**TSPAN2, Tetraspanin-2, Homo sapiens**

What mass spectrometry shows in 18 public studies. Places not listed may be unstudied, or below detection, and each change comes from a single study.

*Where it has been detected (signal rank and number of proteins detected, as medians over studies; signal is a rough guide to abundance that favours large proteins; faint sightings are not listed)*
  femoral artery — rank 2500 of 3600 (1 study)
  MRC-5 cells — rank 3300 of 5900 (1 study)
  thoracic aorta — rank 3600 of 6800 (1 study)
  MRC-5 cells (Homo sapiens with Simian adenovirus Y25 with Severe acute respiratory syndrome coronavirus 2) — rank 3800 of 5900 (1 study)
  retinal pigment epithelium — rank 5000 of 7100 (1 study)

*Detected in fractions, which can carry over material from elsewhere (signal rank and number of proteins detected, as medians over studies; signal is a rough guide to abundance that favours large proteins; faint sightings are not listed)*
  Jurkat cells, extracellular vesicles — rank 900 of 3600 (1 study)

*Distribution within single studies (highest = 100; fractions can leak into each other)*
  HCC70 cells 100, HCC1187 cells 85, HCC1937 cells 51, BT-549 cells 13, down to LCC2 cells 9
  BT-20 cells 100, HCC1143 cells 78, SUM149PT cells 77, MDA-MB-157 cells 58, down to T47D cells 20

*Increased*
  human A431 epidermoid carcinoma cells | gefitinib (48 h) vs untreated, both with control siRNA | 1.7× (n=3)
  human A431 epidermoid carcinoma cells | gefitinib (48 h) vs untreated, both with BCL6 siRNA | 1.3× (n=3)
  extracellular vesicles from human HEK-293T cells | TSPAN2 overexpression vs CD63 overexpression | 62000× (n=3)
  human induced pluripotent stem cells differentiated into keratinocytes in culture | day 17 of differentiation vs day 0 | 4.5× (n=5)
  human Ff-I01 iPSCs differentiated into hepatocyte-like cells in 2D culture | day 21 of differentiation vs day 0 iPSCs | 4.1× (n=3)
  primary human kidney proximal tubular epithelial cells (hTECs) expanded in culture | TGF-β for 48 h (samples labelled tgfb_1ug) vs untreated | 1.7× (n=3)
  primary human kidney proximal tubular epithelial cells (hTECs) expanded in culture | TGF-β for 48 h (samples labelled tgfb_2ug) vs untreated | 1.7× (n=3)
  human LX2 hepatic stellate cells | TGFb vs serum-free medium alone | 4.6× (n=3)

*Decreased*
  human induced pluripotent stem cells 201B7 vs human dermal fibroblasts HDF1388 in culture | iPSC 201B7 vs parental dermal fibroblasts | 2.6× (n=3)
  human induced pluripotent stem cells differentiated into keratinocytes in culture | passage 0 vs day 17 of differentiation | 4.5× (n=5)
  human induced pluripotent stem cell-derived retinal pigment epithelium monolayers | 12 h after enzymatic dissociation vs undissociated monolayer | 1.7× (n=3)
  human induced pluripotent stem cell-derived retinal pigment epithelium monolayers | 48 h after enzymatic dissociation vs undissociated monolayer | 2× (n=3)
  in vitro differentiated human SGBS adipocytes | 10 µM TBBPA vs DMSO (8 days) | 2.5× (n=4)
  human U251 glioblastoma cells under continuous temozolomide treatment | temozolomide for 6 days vs untreated | quantified only in Day 0 (n=5)

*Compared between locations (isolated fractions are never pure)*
  extracellular vesicles isolated by density gradient from postmortem brain tissue of individuals with Alzheimer's disease | density fraction 4 (endo-lysosomal-enriched EVs) vs fraction 1 (plasma membrane-enriched EVs) | 1.8× lower (n=8)
  extracellular vesicles isolated by density gradient from postmortem brain tissue of individuals with Alzheimer's disease | density fraction 7 (mitochondria-enriched EVs) vs fraction 4 (endo-lysosomal-enriched EVs) | 1.5× lower (n=8)
  extracellular vesicles isolated by density gradient from postmortem brain tissue of individuals with Alzheimer's disease | density fraction 8 vs fraction 1 | 3.9× lower (n=5)
  Homo sapiens CD4+ T cells | membrane/organelle fraction vs cytosol, resting cells | 4.1× higher (n=3)
  human neural stem cells | nucleus vs cytosol | 1.8× higher (n=4)